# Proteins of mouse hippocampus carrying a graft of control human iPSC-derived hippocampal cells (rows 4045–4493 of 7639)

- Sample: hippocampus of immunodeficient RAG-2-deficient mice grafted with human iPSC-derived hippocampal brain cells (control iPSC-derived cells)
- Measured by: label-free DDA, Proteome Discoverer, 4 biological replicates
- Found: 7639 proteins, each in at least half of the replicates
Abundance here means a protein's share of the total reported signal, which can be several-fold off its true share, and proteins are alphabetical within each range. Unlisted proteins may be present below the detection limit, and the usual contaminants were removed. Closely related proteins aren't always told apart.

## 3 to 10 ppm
symbol	name	organism
AAMP	Angio-associated migratory cell protein	Homo sapiens
ABCB8	Mitochondrial potassium channel ATP-binding subunit	Homo sapiens
ABCF2	ATP-binding cassette sub-family F member 2	Homo sapiens
Abhd17b	Alpha/beta hydrolase domain-containing protein 17B	Mus musculus
ABI1	Abl interactor 1	Homo sapiens
Acaa1a	3-ketoacyl-CoA thiolase A, peroxisomal	Mus musculus
Acadsb	Short/branched chain specific acyl-CoA dehydrogenase, mitochondrial	Mus musculus
Acadvl	Very long-chain specific acyl-CoA dehydrogenase, mitochondrial	Mus musculus
ACAP2	Arf-GAP with coiled-coil, ANK repeat and PH domain-containing protein 2	Homo sapiens
Acot11	Acyl-coenzyme A thioesterase 11	Mus musculus
Adam10	Disintegrin and metalloproteinase domain-containing protein 10	Mus musculus
ADAM22	Disintegrin and metalloproteinase domain-containing protein 22	Homo sapiens
Adss1	Adenylosuccinate synthetase isozyme 1	Mus musculus
AGAP1	Arf-GAP with GTPase, ANK repeat and PH domain-containing protein 1	Homo sapiens
AGTPBP1	Cytosolic carboxypeptidase 1	Homo sapiens
Akr1b8	Aldose reductase-related protein 2	Mus musculus
ALAD	Delta-aminolevulinic acid dehydratase	Homo sapiens
Aldh3a2	Aldehyde dehydrogenase family 3 member A2	Mus musculus
Alg2	Alpha-1,3/1,6-mannosyltransferase ALG2	Mus musculus
ANKIB1	Ankyrin repeat and IBR domain-containing protein 1	Homo sapiens
ANKRD28	Serine/threonine-protein phosphatase 6 regulatory ankyrin repeat subunit A	Homo sapiens
ANKRD44	Serine/threonine-protein phosphatase 6 regulatory ankyrin repeat subunit B	Homo sapiens
ANP32B	Acidic leucine-rich nuclear phosphoprotein 32 family member B	Homo sapiens
ANP32E	Acidic leucine-rich nuclear phosphoprotein 32 family member E	Homo sapiens
Anxa11	Annexin A11	Mus musculus
ANXA4	Annexin A4	Homo sapiens
APBA2	Amyloid-beta A4 precursor protein-binding family A member 2	Homo sapiens
APOD	Apolipoprotein D	Homo sapiens
Arf4	ADP-ribosylation factor 4	Mus musculus
Arhgap1	Rho GTPase-activating protein 1	Mus musculus
Arhgef7	Rho guanine nucleotide exchange factor 7	Mus musculus
ARL6	ADP-ribosylation factor-like protein 6	Homo sapiens
ATG2B	Autophagy-related protein 2 homolog B	Homo sapiens
Atp2b4	Plasma membrane calcium-transporting ATPase 4	Mus musculus
Atxn10	Ataxin-10	Mus musculus
Atxn2	Ataxin-2	Mus musculus
B3GAT3	Galactosylgalactosylxylosylprotein 3-beta-glucuronosyltransferase 3	Homo sapiens
BAD	Bcl2-associated agonist of cell death	Homo sapiens
BAG2	BAG family molecular chaperone regulator 2	Homo sapiens
BAG3	BAG family molecular chaperone regulator 3	Homo sapiens
Blvrb	Flavin reductase (NADPH)	Mus musculus
BRCC3	Lys-63-specific deubiquitinase BRCC36	Homo sapiens
BTF3	Transcription factor BTF3	Homo sapiens
BTF3L4	Transcription factor BTF3 homolog 4	Homo sapiens
C1qc	Complement C1q subcomponent subunit C	Mus musculus
CACNA2D2	Voltage-dependent calcium channel subunit alpha-2/delta-2	Homo sapiens
Cacybp	Calcyclin-binding protein	Mus musculus
Cand1	Cullin-associated NEDD8-dissociated protein 1	Mus musculus
Cand2	Cullin-associated NEDD8-dissociated protein 2	Mus musculus
Cavin1	Caveolae-associated protein 1	Mus musculus
CBARP	Voltage-dependent calcium channel beta subunit-associated regulatory protein	Homo sapiens
CCAR1	Cell division cycle and apoptosis regulator protein 1	Homo sapiens
CCDC43	Coiled-coil domain-containing protein 43	Homo sapiens
CCDC51	Mitochondrial potassium channel	Homo sapiens
CCDC92	Coiled-coil domain-containing protein 92	Homo sapiens
CCDC93	Coiled-coil domain-containing protein 93	Homo sapiens
Cct3	T-complex protein 1 subunit gamma	Mus musculus
Cct4	T-complex protein 1 subunit delta	Mus musculus
Cct7	T-complex protein 1 subunit eta	Mus musculus
Cd82	CD82 antigen	Mus musculus
CDH10	Cadherin-10	Homo sapiens
CDH8	Cadherin-8	Homo sapiens
Cdipt	CDP-diacylglycerol--inositol 3-phosphatidyltransferase	Mus musculus
CDK5RAP3	CDK5 regulatory subunit-associated protein 3	Homo sapiens
CDKN2AIP	CDKN2A-interacting protein	Homo sapiens
CELF1	CUGBP Elav-like family member 1	Homo sapiens
CELF5	CUGBP Elav-like family member 5	Homo sapiens
CFL2	Cofilin-2	Homo sapiens
CHCHD2	Coiled-coil-helix-coiled-coil-helix domain-containing protein 2	Homo sapiens
Chid1	Chitinase domain-containing protein 1	Mus musculus
CLCC1	Chloride channel CLIC-like protein 1	Homo sapiens
CLCN6	H(+)/Cl(-) exchange transporter 6	Homo sapiens
Clip1	CAP-Gly domain-containing linker protein 1	Mus musculus
CLSTN3	Calsyntenin-3	Homo sapiens
Cntnap2	Contactin-associated protein-like 2	Mus musculus
Col6a1	Collagen alpha-1(VI) chain	Mus musculus
COMMD2	COMM domain-containing protein 2	Homo sapiens
COMTD1	Catechol O-methyltransferase domain-containing protein 1	Homo sapiens
COPS7B	COP9 signalosome complex subunit 7b	Homo sapiens
Copz1	Coatomer subunit zeta-1	Mus musculus
COX20	Cytochrome c oxidase assembly protein COX20, mitochondrial	Homo sapiens
Cox5a	Cytochrome c oxidase subunit 5A, mitochondrial	Mus musculus
CPOX	Oxygen-dependent coproporphyrinogen-III oxidase, mitochondrial	Homo sapiens
CRBN	Protein cereblon	Homo sapiens
Cryz	Quinone oxidoreductase	Mus musculus
CTTNBP2NL	CTTNBP2 N-terminal-like protein	Homo sapiens
CYFIP1	Cytoplasmic FMR1-interacting protein 1	Homo sapiens
CYFIP2	Cytoplasmic FMR1-interacting protein 2	Homo sapiens
CYLD	Ubiquitin carboxyl-terminal hydrolase CYLD	Homo sapiens
CYP4X1	Cytochrome P450 4X1	Homo sapiens
DAB2IP	Disabled homolog 2-interacting protein	Homo sapiens
Dagla	Diacylglycerol lipase-alpha	Mus musculus
DCAKD	Dephospho-CoA kinase domain-containing protein	Homo sapiens
DCTN5	Dynactin subunit 5	Homo sapiens
DDX23	Probable ATP-dependent RNA helicase DDX23	Homo sapiens
DGKD	Diacylglycerol kinase delta	Homo sapiens
DIABLO	Diablo IAP-binding mitochondrial protein	Homo sapiens
DIAPH2	Protein diaphanous homolog 2	Homo sapiens
DLG2	Disks large homolog 2	Homo sapiens
DNAJC10	DnaJ homolog subfamily C member 10	Homo sapiens
Dnm3	Dynamin-3	Mus musculus
DOCK11	Dedicator of cytokinesis protein 11	Homo sapiens
DPM1	Dolichol-phosphate mannosyltransferase subunit 1	Homo sapiens
DPP10	Inactive dipeptidyl peptidase 10	Homo sapiens
DPP9	Dipeptidyl peptidase 9	Homo sapiens
DTX3	Probable E3 ubiquitin-protein ligase DTX3	Homo sapiens
Dync1i1	Cytoplasmic dynein 1 intermediate chain 1	Mus musculus
Eea1	Early endosome antigen 1	Mus musculus
EHBP1	EH domain-binding protein 1	Homo sapiens
EIF2B3	Translation initiation factor eIF2B subunit gamma	Homo sapiens
ELMO2	Engulfment and cell motility protein 2	Homo sapiens
Elovl5	Very long chain fatty acid elongase 5	Mus musculus
EMC3	ER membrane protein complex subunit 3	Homo sapiens
Eml2	Echinoderm microtubule-associated protein-like 2	Mus musculus
Ensa	Alpha-endosulfine	Mus musculus
Epb41l1	Band 4.1-like protein 1	Mus musculus
ERAP1	Endoplasmic reticulum aminopeptidase 1	Homo sapiens
ERF	ETS domain-containing transcription factor ERF	Homo sapiens
Erh	Enhancer of rudimentary homolog	Mus musculus
ERLEC1	Endoplasmic reticulum lectin 1	Homo sapiens
Exog	Nuclease EXOG, mitochondrial	Mus musculus
F8A1	40-kDa huntingtin-associated protein	Homo sapiens
FAAH	Fatty-acid amide hydrolase 1	Homo sapiens
Fabp3	Fatty acid-binding protein, heart	Mus musculus
Farsb	Phenylalanine--tRNA ligase beta subunit	Mus musculus
FBXL20	F-box/LRR-repeat protein 20	Homo sapiens
Fech	Ferrochelatase, mitochondrial	Mus musculus
FERRY3	Ferry endosomal RAB5 effector complex subunit 3	Homo sapiens
FGD4	FYVE, RhoGEF and PH domain-containing protein 4	Homo sapiens
FGF1	Fibroblast growth factor 1	Homo sapiens
Fmn2	Formin-2	Mus musculus
FNDC3A	Fibronectin type-III domain-containing protein 3A	Homo sapiens
FRY	Protein furry homolog	Homo sapiens
Gabra5	Gamma-aminobutyric acid receptor subunit alpha-5	Mus musculus
GALE	UDP-glucose 4-epimerase	Homo sapiens
Gars1	Glycine--tRNA ligase	Mus musculus
GATAD2B	Transcriptional repressor p66-beta	Homo sapiens
Gcc1	GRIP and coiled-coil domain-containing protein 1	Mus musculus
Git1	ARF GTPase-activating protein GIT1	Mus musculus
GJA1	Gap junction alpha-1 protein	Homo sapiens
Gmppa	Mannose-1-phosphate guanylyltransferase regulatory subunit alpha	Mus musculus
GNA12	Guanine nucleotide-binding protein subunit alpha-12	Homo sapiens
GNAL	Guanine nucleotide-binding protein G(olf) subunit alpha	Homo sapiens
GOLM1	Golgi membrane protein 1	Homo sapiens
GOPC	Golgi-associated PDZ and coiled-coil motif-containing protein	Homo sapiens
GPAA1	GPI-anchor transamidase component GPAA1	Homo sapiens
GPR158	Metabotropic glycine receptor	Homo sapiens
GSDME	Gasdermin-E	Homo sapiens
Gss	Glutathione synthetase	Mus musculus
GSTT2	Glutathione S-transferase theta-2	Homo sapiens
GTF2F2	General transcription factor IIF subunit 2	Homo sapiens
Hars1	Histidine--tRNA ligase, cytoplasmic	Mus musculus
HDAC5	Histone deacetylase 5	Homo sapiens
Hdhd2	Haloacid dehalogenase-like hydrolase domain-containing protein 2	Mus musculus
HEATR5B	HEAT repeat-containing protein 5B	Homo sapiens
HECTD1	E3 ubiquitin-protein ligase HECTD1	Homo sapiens
HECW2	E3 ubiquitin-protein ligase HECW2	Homo sapiens
HEXB	Beta-hexosaminidase subunit beta	Homo sapiens
HMGN5	High mobility group nucleosome-binding domain-containing protein 5	Homo sapiens
Hmox2	Heme oxygenase 2	Mus musculus
Hnrnpa3	Heterogeneous nuclear ribonucleoprotein A3	Mus musculus
Hnrnpdl	Heterogeneous nuclear ribonucleoprotein D-like	Mus musculus
Hnrnpm	Heterogeneous nuclear ribonucleoprotein M	Mus musculus
HSD17B11	Estradiol 17-beta-dehydrogenase 11	Homo sapiens
Hyou1	Hypoxia up-regulated protein 1	Mus musculus
IFIT5	Interferon-induced protein with tetratricopeptide repeats 5	Homo sapiens
ILVBL	2-hydroxyacyl-CoA lyase 2	Homo sapiens
Impact	Protein IMPACT	Mus musculus
ISCA1	Iron-sulfur cluster assembly 1 homolog, mitochondrial	Homo sapiens
ISCA2	Iron-sulfur cluster assembly 2 homolog, mitochondrial	Homo sapiens
ISG15	Ubiquitin-like protein ISG15	Homo sapiens
ISLR2	Immunoglobulin superfamily containing leucine-rich repeat protein 2	Homo sapiens
ISOC2	Isochorismatase domain-containing protein 2	Homo sapiens
ITGA6	Integrin alpha-6	Homo sapiens
Itih3	Inter-alpha-trypsin inhibitor heavy chain H3	Mus musculus
Itsn2	Intersectin-2	Mus musculus
Jagn1	Protein jagunal homolog 1	Mus musculus
JAM2	Junctional adhesion molecule B	Homo sapiens
Kars1	Lysine--tRNA ligase	Mus musculus
KCNK1	Potassium channel subfamily K member 1	Homo sapiens
KCNQ2	Potassium voltage-gated channel subfamily KQT member 2	Homo sapiens
Khsrp	Far upstream element-binding protein 2	Mus musculus
KIAA0930	Uncharacterized protein KIAA0930	Homo sapiens
Kpnb1	Importin subunit beta-1	Mus musculus
Ksr1	Kinase suppressor of Ras 1	Mus musculus
LAMA2	Laminin subunit alpha-2	Homo sapiens
LCLAT1	Lysocardiolipin acyltransferase 1	Homo sapiens
LEMD3	Inner nuclear membrane protein Man1	Homo sapiens
Lgi1	Leucine-rich glioma-inactivated protein 1	Mus musculus
LIMCH1	LIM and calponin homology domains-containing protein 1	Homo sapiens
Lmbrd2	G-protein coupled receptor-associated protein LMBRD2	Mus musculus
Lonp1	Lon protease homolog, mitochondrial	Mus musculus
LONRF2	LON peptidase N-terminal domain and RING finger protein 2	Homo sapiens
Lrpap1	Alpha-2-macroglobulin receptor-associated protein	Mus musculus
Lsm2	U6 snRNA-associated Sm-like protein LSm2	Mus musculus
LSS	Lanosterol synthase	Homo sapiens
Luc7l	Putative RNA-binding protein Luc7-like 1	Mus musculus
Luc7l3	Luc7-like protein 3	Mus musculus
Lynx1	Ly-6/neurotoxin-like protein 1	Mus musculus
LYSMD2	LysM and putative peptidoglycan-binding domain-containing protein 2	Homo sapiens
M6PR	Cation-dependent mannose-6-phosphate receptor	Homo sapiens
MAGI1	Membrane-associated guanylate kinase, WW and PDZ domain-containing protein 1	Homo sapiens
Map1s	Microtubule-associated protein 1S	Mus musculus
MAP2K6	Dual specificity mitogen-activated protein kinase kinase 6	Homo sapiens
MAPK7	Mitogen-activated protein kinase 7	Homo sapiens
MAST3	Microtubule-associated serine/threonine-protein kinase 3	Homo sapiens
MCRIP1	Mapk-regulated corepressor-interacting protein 1	Homo sapiens
MIA2	Melanoma inhibitory activity protein 2	Homo sapiens
MID1	E3 ubiquitin-protein ligase Midline-1	Homo sapiens
MIX23	Protein MIX23	Homo sapiens
Mlc1	Membrane protein MLC1	Mus musculus
MMAA	Methylmalonic aciduria type A protein, mitochondrial	Homo sapiens
MOGS	Mannosyl-oligosaccharide glucosidase	Homo sapiens
MPC2	Mitochondrial pyruvate carrier 2	Homo sapiens
Mpi	Mannose-6-phosphate isomerase	Mus musculus
MPP3	MAGUK p55 subfamily member 3	Homo sapiens
MPV17	Mitochondrial inner membrane protein Mpv17	Homo sapiens
MRPL1	Large ribosomal subunit protein uL1m	Homo sapiens
MRPL13	Large ribosomal subunit protein uL13m	Homo sapiens
MRPL16	Large ribosomal subunit protein uL16m	Homo sapiens
MRPL3	Large ribosomal subunit protein uL3m	Homo sapiens
MRPL38	Large ribosomal subunit protein mL38	Homo sapiens
MRPL4	Large ribosomal subunit protein uL4m	Homo sapiens
MRPL49	Large ribosomal subunit protein mL49	Homo sapiens
MRPL58	Large ribosomal subunit protein mL62	Homo sapiens
Mt1	Metallothionein-1	Mus musculus
Mtdh	Protein LYRIC	Mus musculus
MTM1	Myotubularin	Homo sapiens
Mtmr7	Phosphatidylinositol-3-phosphate phosphatase MTMR7	Mus musculus
MVB12B	Multivesicular body subunit 12B	Homo sapiens
MYL6B	Myosin light chain 6B	Homo sapiens
MYO5C	Unconventional myosin-Vc	Homo sapiens
NAGA	Alpha-N-acetylgalactosaminidase	Homo sapiens
Nampt	Nicotinamide phosphoribosyltransferase	Mus musculus
Nap1l1	Nucleosome assembly protein 1-like 1	Mus musculus
Nap1l4	Nucleosome assembly protein 1-like 4	Mus musculus
NARS2	Asparaginyl-tRNA synthetase	Homo sapiens
NCK1	SH2/SH3 adapter protein NCK1	Homo sapiens
NCSTN	Nicastrin	Homo sapiens
NDUFA1	NADH dehydrogenase [ubiquinone] 1 alpha subcomplex subunit 1	Homo sapiens
Ndufa3	NADH dehydrogenase [ubiquinone] 1 alpha subcomplex subunit 3	Mus musculus
NDUFAF7	Protein arginine methyltransferase NDUFAF7, mitochondrial	Homo sapiens
NDUFB8	NADH dehydrogenase [ubiquinone] 1 beta subcomplex subunit 8, mitochondrial	Homo sapiens
Ndufb8	NADH dehydrogenase [ubiquinone] 1 beta subcomplex subunit 8, mitochondrial	Mus musculus
NECTIN2	Nectin-2	Homo sapiens
Nenf	Neudesin	Mus musculus
NFU1	NFU1 iron-sulfur cluster scaffold homolog, mitochondrial	Homo sapiens
Nisch	Nischarin	Mus musculus
NRDC	Nardilysin	Homo sapiens
Ntm	Neurotrimin	Mus musculus
NTPCR	Cancer-related nucleoside-triphosphatase	Homo sapiens
NUDT16	U8 snoRNA-decapping enzyme	Homo sapiens
NUP153	Nuclear pore complex protein Nup153	Homo sapiens
NUP205	Nuclear pore complex protein Nup205	Homo sapiens
OLFM1	Noelin	Homo sapiens
OPA3	Optic atrophy 3 protein	Homo sapiens
OPHN1	Oligophrenin-1	Homo sapiens
Oscp1	Protein OSCP1	Mus musculus
OTUD6B	Deubiquitinase OTUD6B	Homo sapiens
OXCT2	Succinyl-CoA:3-ketoacid coenzyme A transferase 2, mitochondrial	Homo sapiens
Pals2	Protein PALS2	Mus musculus
PAPSS1	Bifunctional 3'-phosphoadenosine 5'-phosphosulfate synthase 1	Homo sapiens
PBXIP1	Pre-B-cell leukemia transcription factor-interacting protein 1	Homo sapiens
PCNP	PEST proteolytic signal-containing nuclear protein	Homo sapiens
PDE1A	Dual specificity calcium/calmodulin-dependent 3',5'-cyclic nucleotide phosphodiesterase 1A	Homo sapiens
PDE4DIP	Myomegalin	Homo sapiens
Pdlim5	PDZ and LIM domain protein 5	Mus musculus
PEG10	Retrotransposon-derived protein PEG10	Homo sapiens
PELP1	Proline-, glutamic acid- and leucine-rich protein 1	Homo sapiens
Pfdn6	Prefoldin subunit 6	Mus musculus
PHACTR1	Phosphatase and actin regulator 1	Homo sapiens
Phb1	Prohibitin 1	Mus musculus
Pigu	GPI-anchor transamidase component PIGU	Mus musculus
PIK3C3	Phosphatidylinositol 3-kinase catalytic subunit type 3	Homo sapiens
PIN4	Peptidyl-prolyl cis-trans isomerase NIMA-interacting 4	Homo sapiens
PJA1	E3 ubiquitin-protein ligase Praja-1	Homo sapiens
PLRG1	Pleiotropic regulator 1	Homo sapiens
Plxnb1	Plexin-B1	Mus musculus
PMM1	Phosphomannomutase 1	Homo sapiens
PMM2	Phosphomannomutase 2	Homo sapiens
POFUT1	GDP-fucose protein O-fucosyltransferase 1	Homo sapiens
POGZ	Pogo transposable element with ZNF domain	Homo sapiens
POLDIP2	Polymerase delta-interacting protein 2	Homo sapiens
Ppm1b	Protein phosphatase 1B	Mus musculus
Ppm1h	Protein phosphatase 1H	Mus musculus
Ppp1r12c	Protein phosphatase 1 regulatory subunit 12C	Mus musculus
PPP1R14C	Protein phosphatase 1 regulatory subunit 14C	Homo sapiens
Ppp2r1a	Serine/threonine-protein phosphatase 2A 65 kDa regulatory subunit A alpha isoform	Mus musculus
PPTC7	Protein phosphatase PTC7 homolog	Homo sapiens
PRKAG2	5'-AMP-activated protein kinase subunit gamma-2	Homo sapiens
Prkar2b	cAMP-dependent protein kinase type II-beta regulatory subunit	Mus musculus
Prpf40a	Pre-mRNA-processing factor 40 homolog A	Mus musculus
Psma1	Proteasome subunit alpha type-1	Mus musculus
Psmd12	26S proteasome non-ATPase regulatory subunit 12	Mus musculus
PSMD5	26S proteasome non-ATPase regulatory subunit 5	Homo sapiens
PTDSS2	Phosphatidylserine synthase 2	Homo sapiens
PTK2	Focal adhesion kinase 1	Homo sapiens
PTPN5	Tyrosine-protein phosphatase non-receptor type 5	Homo sapiens
PTPRF	Receptor-type tyrosine-protein phosphatase F	Homo sapiens
Pygm	Glycogen phosphorylase, muscle form	Mus musculus
Q91V76	Ester hydrolase C11orf54 homolog	Mus musculus
RAB15	Ras-related protein Rab-15	Homo sapiens
RAB3C	Ras-related protein Rab-3C	Homo sapiens
Rabggta	Geranylgeranyl transferase type-2 subunit alpha	Mus musculus
Rala	Ras-related protein Ral-A	Mus musculus
Ranbp9	Ran-binding protein 9	Mus musculus
RAPGEF2	Rap guanine nucleotide exchange factor 2	Homo sapiens
Rbfox1	RNA binding protein fox-1 homolog 1	Mus musculus
Rbm22	Pre-mRNA-splicing factor RBM22	Mus musculus
RBSN	Rabenosyn-5	Homo sapiens
RECQL	ATP-dependent DNA helicase Q1	Homo sapiens
REEP1	Receptor expression-enhancing protein 1	Homo sapiens
Rer1	Protein RER1	Mus musculus
RETREG2	Reticulophagy regulator 2	Homo sapiens
RGPD3	RanBP2-like and GRIP domain-containing protein 3	Homo sapiens
Rgs7bp	Regulator of G-protein signaling 7-binding protein	Mus musculus
RHOT2	Mitochondrial Rho GTPase 2	Homo sapiens
RILPL1	RILP-like protein 1	Homo sapiens
RIN1	Ras and Rab interactor 1	Homo sapiens
RNF126	E3 ubiquitin-protein ligase RNF126	Homo sapiens
Rnps1	RNA-binding protein with serine-rich domain 1	Mus musculus
Robo1	Roundabout homolog 1	Mus musculus
Rpl13	Large ribosomal subunit protein eL13	Mus musculus
RTCB	RNA-splicing ligase RtcB homolog	Homo sapiens
SACM1L	Phosphatidylinositol-3-phosphatase SAC1	Homo sapiens
SAFB2	Scaffold attachment factor B2	Homo sapiens
SART1	U4/U6.U5 tri-snRNP-associated protein 1	Homo sapiens
SBF2	Myotubularin-related protein 13	Homo sapiens
Sclt1	Sodium channel and clathrin linker 1	Mus musculus
SCN3B	Sodium channel regulatory subunit beta-3	Homo sapiens
Scrn3	Secernin-3	Mus musculus
SCYL2	SCY1-like protein 2	Homo sapiens
SDHD	Succinate dehydrogenase [ubiquinone] cytochrome b small subunit, mitochondrial	Homo sapiens
Sec31a	Protein transport protein Sec31A	Mus musculus
SEC61B	Protein transport protein Sec61 subunit beta	Homo sapiens
SEH1L	Nucleoporin SEH1	Homo sapiens
Selenbp1	Methanethiol oxidase	Mus musculus
SELENOT	Thioredoxin reductase-like selenoprotein T	Homo sapiens
Serpinf2	Alpha-2-antiplasmin	Mus musculus
SETD3	Actin-histidine N-methyltransferase	Homo sapiens
SGSM1	Small G protein signaling modulator 1	Homo sapiens
SH2B1	SH2B adapter protein 1	Homo sapiens
Sh3gl2	Endophilin-A1	Mus musculus
SH3PXD2B	SH3 and PX domain-containing protein 2B	Homo sapiens
Shisa4	Protein shisa-4	Mus musculus
Shroom2	Protein Shroom2	Mus musculus
Sigmar1	Sigma non-opioid intracellular receptor 1	Mus musculus
SLC12A6	Solute carrier family 12 member 6	Homo sapiens
SLC1A1	Excitatory amino acid transporter 3	Homo sapiens
Slc25a1	Tricarboxylate transport protein, mitochondrial	Mus musculus
SLC25A10	Mitochondrial dicarboxylate carrier	Homo sapiens
SLC25A14	Brain mitochondrial carrier protein 1	Homo sapiens
SLC2A13	Proton myo-inositol cotransporter	Homo sapiens
Slc30a3	Probable proton-coupled zinc antiporter SLC30A3	Mus musculus
Slc38a1	Sodium-coupled neutral amino acid symporter 1	Mus musculus
SLC39A7	Zinc transporter SLC39A7	Homo sapiens
SLC6A9	Sodium- and chloride-dependent glycine transporter 1	Homo sapiens
SLTM	SAFB-like transcription modulator	Homo sapiens
SMARCE1	SWI/SNF-related matrix-associated actin-dependent regulator of chromatin subfamily E member 1	Homo sapiens
SMYD5	Protein-lysine N-trimethyltransferase SMYD5	Homo sapiens
Snd1	Staphylococcal nuclease domain-containing protein 1	Mus musculus
Snph	Syntaphilin	Mus musculus
SNRK	SNF-related serine/threonine-protein kinase	Homo sapiens
Snrpc	U1 small nuclear ribonucleoprotein C	Mus musculus
SNTB1	Beta-1-syntrophin	Homo sapiens
SON	Protein SON	Homo sapiens
SORCS3	VPS10 domain-containing receptor SorCS3	Homo sapiens
Sord	Sorbitol dehydrogenase	Mus musculus
SPARC	SPARC	Homo sapiens
SPATA20	Spermatogenesis-associated protein 20	Homo sapiens
Specc1	Cytospin-B	Mus musculus
SRSF6	Serine/arginine-rich splicing factor 6	Homo sapiens
STK4	Serine/threonine-protein kinase 4	Homo sapiens
Stmn4	Stathmin-4	Mus musculus
STOM	Stomatin	Homo sapiens
STRN3	Striatin-3	Homo sapiens
STX5	Syntaxin-5	Homo sapiens
SUPT5H	Transcription elongation factor SPT5	Homo sapiens
Tbc1d13	TBC1 domain family member 13	Mus musculus
TBCEL	Tubulin-specific chaperone cofactor E-like protein	Homo sapiens
TBL1XR1	F-box-like/WD repeat-containing protein TBL1XR1	Homo sapiens
TBR1	T-box brain protein 1	Homo sapiens
TCEAL3	Transcription elongation factor A protein-like 3	Homo sapiens
TCOF1	Treacle protein	Homo sapiens
TDRKH	Tudor and KH domain-containing protein	Homo sapiens
TECPR2	Tectonin beta-propeller repeat-containing protein 2	Homo sapiens
TENM3	Teneurin-3	Homo sapiens
THYN1	Thymocyte nuclear protein 1	Homo sapiens
Tjp1	Tight junction protein 1	Mus musculus
Tln2	Talin-2	Mus musculus
TMCC2	Transmembrane and coiled-coil domains protein 2	Homo sapiens
TMEM14C	Transmembrane protein 14C	Homo sapiens
TMEM222	Transmembrane protein 222	Homo sapiens
TMEM63B	Mechanosensitive cation channel TMEM63B	Homo sapiens
Tmem9b	Transmembrane protein 9B	Mus musculus
Tollip	Toll-interacting protein	Mus musculus
Tom1l2	TOM1-like protein 2	Mus musculus
TPMT	Thiopurine S-methyltransferase	Homo sapiens
Tppp3	Tubulin polymerization-promoting protein family member 3	Mus musculus
TRAPPC1	Trafficking protein particle complex subunit 1	Homo sapiens
TRAPPC12	Trafficking protein particle complex subunit 12	Homo sapiens
Trappc13	Trafficking protein particle complex subunit 13	Mus musculus
Trappc4	Trafficking protein particle complex subunit 4	Mus musculus
TRAPPC8	Trafficking protein particle complex subunit 8	Homo sapiens
TRAPPC9	Trafficking protein particle complex subunit 9	Homo sapiens
TRIR	Telomerase RNA component interacting RNase	Homo sapiens
TSTD1	Thiosulfate:glutathione sulfurtransferase	Homo sapiens
TTC39C	Tetratricopeptide repeat protein 39C	Homo sapiens
Ttc9b	Tetratricopeptide repeat protein 9B	Mus musculus
TTC9C	Tetratricopeptide repeat protein 9C	Homo sapiens
TUB	Tubby protein homolog	Homo sapiens
Tubb1	Tubulin beta-1 chain	Mus musculus
TXNRD2	Thioredoxin reductase 2, mitochondrial	Homo sapiens
Uba6	Ubiquitin-like modifier-activating enzyme 6	Mus musculus
UBE2E2	Ubiquitin-conjugating enzyme E2 E2	Homo sapiens
Ube3c	Ubiquitin-protein ligase E3C	Mus musculus
UBE4A	Ubiquitin conjugation factor E4 A	Homo sapiens
UBFD1	Ubiquitin domain-containing protein UBFD1	Homo sapiens
UBL4A	Ubiquitin-like protein 4A	Homo sapiens
Ubl5	Ubiquitin-like protein 5	Mus musculus
UBR1	E3 ubiquitin-protein ligase UBR1	Homo sapiens
UBXN4	UBX domain-containing protein 4	Homo sapiens
UGDH	UDP-glucose 6-dehydrogenase	Homo sapiens
UNK	RING finger protein unkempt homolog	Homo sapiens
Usp14	Ubiquitin carboxyl-terminal hydrolase 14	Mus musculus
USP15	Ubiquitin carboxyl-terminal hydrolase 15	Homo sapiens
USP31	Ubiquitin carboxyl-terminal hydrolase 31	Homo sapiens
USP32	Ubiquitin carboxyl-terminal hydrolase 32	Homo sapiens
Usp46	Ubiquitin carboxyl-terminal hydrolase 46	Mus musculus
Usp9x	Ubiquitin carboxyl-terminal hydrolase 9X	Mus musculus
Vars1	Valine--tRNA ligase	Mus musculus
Vgf	Neurosecretory protein VGF	Mus musculus
VIPAS39	Spermatogenesis-defective protein 39 homolog	Homo sapiens
VPS28	Vacuolar protein sorting-associated protein 28 homolog	Homo sapiens
VPS36	Vacuolar protein-sorting-associated protein 36	Homo sapiens
VPS51	Vacuolar protein sorting-associated protein 51 homolog	Homo sapiens
VPS53	Vacuolar protein sorting-associated protein 53 homolog	Homo sapiens
VTI1A	Vesicle transport through interaction with t-SNAREs homolog 1A	Homo sapiens
Wars1	Tryptophan--tRNA ligase, cytoplasmic	Mus musculus
WASHC5	WASH complex subunit 5	Homo sapiens
Wdr26	WD repeat-containing protein 26	Mus musculus
WDR91	WD repeat-containing protein 91	Homo sapiens
XKR4	XK-related protein 4	Homo sapiens
Yars1	Tyrosine--tRNA ligase, cytoplasmic	Mus musculus
Zc2hc1a	Zinc finger C2HC domain-containing protein 1A	Mus musculus
ZC3H18	Zinc finger CCCH domain-containing protein 18	Homo sapiens
ZNF638	Zinc finger protein 638	Homo sapiens
ZPR1	Zinc finger protein ZPR1	Homo sapiens
ZZEF1	Zinc finger ZZ-type and EF-hand domain-containing protein 1	Homo sapiens